**Mus musculus Nek6, Serine/threonine-protein kinase Nek6**

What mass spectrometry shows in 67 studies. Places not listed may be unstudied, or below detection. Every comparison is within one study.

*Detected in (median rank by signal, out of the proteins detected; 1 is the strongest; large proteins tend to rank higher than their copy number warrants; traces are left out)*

  quadriceps muscle | #1500 of 4000 (1 study)
  pancreatic epithelial cells | #2300 of 5400 (1 study)
  spinal cord neural stem cells | #2500 of 5400 (1 study)
  B16-F10 cells | #3000 of 7400 (1 study)
  embryo head | #3100 of 7400 (1 study)
  cultured microglia | #3000 of 7000 (1 study)
  pancreatic cancer organoids | #2600 of 5100 (1 study)
  Ba/F3 cells | #2700 of 5300 (2 studies, 2500 to 2900)
  IMG microglial cells | #3300 of 7700 (2 studies, 2800 to 3700)
  bone marrow-derived macrophages | #3000 of 6300 (3 studies, 2700 to 4300)
  brown adipose tissue | #3000 of 5300 (1 study)
  immortalized macrophages | #2900 of 4900 (1 study)
  hippocampal neurons | #3600 of 7300 (2 studies, 3000 to 4300)
  BV-2 cells | #3500 of 6200 (3 studies, 2900 to 3700)
  microglia | #3800 of 7000 (5 studies, 3100 to 4000)
  skeletal muscle | #3900 of 6600 (2 studies, 2800 to 5000)
  ML-1 cells | #4000 of 7000 (1 study)
  cortical astrocytes | #4000 of 6500 (1 study)
  embryonic fibroblasts | #4100 of 6900 (5 studies, 3700 to 6200)
  LLC cells | #3700 of 5500 (1 study)
  cortical neurons | #4700 of 8600 (1 study)
  spinal cord macrophages | #4600 of 8400 (1 study)
  colon | #5000 of 9400 (2 studies, 4600 to 5300)
  liver | #4800 of 8600 (4 studies, 4500 to 5300)
  colon epithelial cells | #4600 of 7700 (1 study)
  CD8+ T cells | #4600 of 7900 (1 study)
  MutuDC cells | #4200 of 6400 (1 study)
  somites | #4600 of 7500 (1 study)
  anterior presomitic mesoderm | #4600 of 7500 (1 study)
  Th2 cells | #4600 of 7100 (1 study)
  visceral adipose tissue | #5600 of 8700 (1 study)
  Hepa 1-6 cells | #5300 of 7800 (1 study)
  hippocampus | #5600 of 8400 (1 study)
  subcutaneous adipose tissue | #5900 of 8700 (1 study)

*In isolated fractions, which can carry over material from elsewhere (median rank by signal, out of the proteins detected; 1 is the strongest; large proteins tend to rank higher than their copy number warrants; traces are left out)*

  bone marrow, membranes | #2100 of 8900 (1 study)

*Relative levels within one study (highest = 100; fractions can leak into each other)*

  fractions of neural stem cells: cytosol 100, whole 97, nucleus 47

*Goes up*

  TLR9 ligand added vs none, in wild-type B cells stimulated with anti-IgM and anti-CD40, in splenic CD23+ B cells from mice, purified and stimulated in vitro: 1.4x (n=4)
  anti-IgM (40 h) vs naive, in B cells purified from lymph nodes of adult C57BL/6 mice: 2.2x (n=3)
  anti-IgM + anti-CD40 (40 h) vs naive, in B cells purified from lymph nodes of adult C57BL/6 mice: 3x (n=3)
  anti-IgM + anti-CD40 + IL-4 (40 h) vs naive, in B cells purified from lymph nodes of adult C57BL/6 mice: 4.3x (n=3)
  anti-IgM + IL-4 (40 h) vs naive, in B cells purified from lymph nodes of adult C57BL/6 mice: 4x (n=3)
  Compound 27 Elovl1 inhibitor (5 days) vs vehicle, in cytoplasmic fraction of bone marrow cells from INR leukemic mice co-cultured with bone marrow endothelial cells: 2.9x (n=3)
  T-cadherin siRNA vs control siRNA, in C2C12 mouse myotubes: 1.6x (n=4)
  CD3/CD28 activation for 24 h vs non-stimulated, empty vector, in primary CD4+ T cells from mice transduced with an empty vector: 5.9x (n=4)
  CD3/CD28 activation for 48 h vs non-stimulated, empty vector, in primary CD4+ T cells from mice transduced with an empty vector: 6.7x (n=4)
  CD3/CD28 stimulation for 48 h vs not stimulated, Foxk1 knockout, in CD8+ T cells from wild-type mice: quantified only in KO 48 h (n=4)
  DSS colitis day 10 vs healthy, in decellularized extracellular matrix of colon from mice: 3.3x (n=5)
  wild-type C. rodentium-attached cells (6 dpi) vs uninfected, in EpCAM+ colonic epithelial cells sorted from distal colon of C57BL/6 mice: 1.5x (n=3)
  CRM12 C. rodentium-attached cells (6 dpi) vs uninfected, in EpCAM+ colonic epithelial cells sorted from distal colon of C57BL/6 mice: 1.5x (n=3)
  pilocarpine-induced status epilepticus vs mock treatment, both 24 h after, diazepam given to both, in hippocampus of adult male C57BL/6N mice: 1.4x (n=4)
  wild-type Citrobacter rodentium infection vs uninfected, in intestinal epithelial cells isolated from the colon of mice: 1.6x (n=2)
  ethanol vs untreated, in wild-type cells, in mouse kidney medullary (KM) cells: quantified only in WT EtOH (n=3)
  HCC recurrence vs no recurrence, in distant normal liver tissue of mice with hepatocellular carcinoma: 1.7x (n=7)
  cerulein-induced acute pancreatitis vs sham, in pancreas of mice: 1.5x (n=6)
  Psmb7 knockout vs ROSA control knockout, both stimulated with LPS, in RAW264.7-Dox-Cas9 mouse macrophage cells with Cas9 induced by doxycycline: 1.7x (n=3)

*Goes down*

  midostaurin (100 nM, 24 h) vs untreated, in subcellular fractions of mouse Ba/F3 cells expressing FLT3-ITD in the juxtamembrane domain: quantified only in JMD F2 untreated (n=3)
  methyl beta-cyclodextrin (6 h) vs vehicle, in membrane fraction of bone marrow cells from INR leukemic mice cultured ex vivo: 1.6x (n=3)
  LPS plus dexamethasone vs LPS alone (24 h), in bone marrow-derived macrophages differentiated in vitro with M-CSF from C57BL/6J mice: 1.8x (n=4)
  cycloheximide vs none, during 4.5 h anti-CD3 restimulation, wild type, in in vitro activated cytotoxic T lymphocytes from mouse, maintained in IL-2: 2.5x (n=4)
  cycloheximide vs none, during 4.5 h anti-CD3 restimulation, Usp30 knockout, in in vitro activated cytotoxic T lymphocytes from mouse, maintained in IL-2: 3.3x (n=4)
  200 nM halofuginone (5 h) vs untreated, in eIF2α S/S cells, in mouse embryonic fibroblasts with wild-type eIF2α (S/S): 1.3x (n=2)
  200 nM halofuginone (5 h) vs untreated, in eIF2α A/A cells, in mouse embryonic fibroblasts with non-phosphorylatable eIF2α (S51A, A/A): 1.4x (n=2)
  Ndufs4 knockout vs non-targeting control, in allograft tumors of mouse melanoma cells grown in C57BL/6 mice: 1.7x (n=4)
  CpG vs mock, in MutuDC dendritic cell line from mouse: 3.5x (n=3)
  LPS vs untreated, in ROSA control knockout cells, in RAW264.7-Dox-Cas9 mouse macrophage cells with Cas9 induced by doxycycline: 2.5x (n=3)

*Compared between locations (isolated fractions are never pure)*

  nucleus vs whole cell input, in mouse neural stem cells: 2x lower (n=4)
  nucleus vs cytosol, in mouse neural stem cells: 2.2x lower (n=4)

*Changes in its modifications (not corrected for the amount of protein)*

  S13 phosphorylation (Q9ES70): ruxolitinib and EPO vs EPO alone, wild-type JAK2, in mouse Ba/F3 pro-B cells expressing JAK2: 1.7x lower (n=4)